## pslH, PslH, Pseudomonas aeruginosa

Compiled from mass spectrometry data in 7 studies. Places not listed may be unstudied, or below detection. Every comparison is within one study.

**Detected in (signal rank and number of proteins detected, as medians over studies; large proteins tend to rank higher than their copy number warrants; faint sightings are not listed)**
cultured cells (Pseudomonas aeruginosa with Pseudomonas phage WCHPA-P1)  rank 1400 of 3400 (1 study)
pellicle biofilm  rank 1200 of 1800 (1 study)
cultured cells  rank 2000 of 3900 (3 studies, 1700 to 2300)

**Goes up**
hydrogen peroxide (2 h) vs untreated 2 h control, in Pseudomonas aeruginosa clinical isolate LESB58 grown in cation-adjusted Mueller-Hinton broth: 3.6× (n=4)
carbenicillin (4 h) vs untreated 4 h control, in Pseudomonas aeruginosa clinical isolate LESB58 grown in cation-adjusted Mueller-Hinton broth: 2× (n=4)

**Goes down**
nutrient-replete growth vs 48 h nitrogen starvation, in Pseudomonas aeruginosa UCBPP-PA14 cells in MOPS minimal medium: 13× (n=4)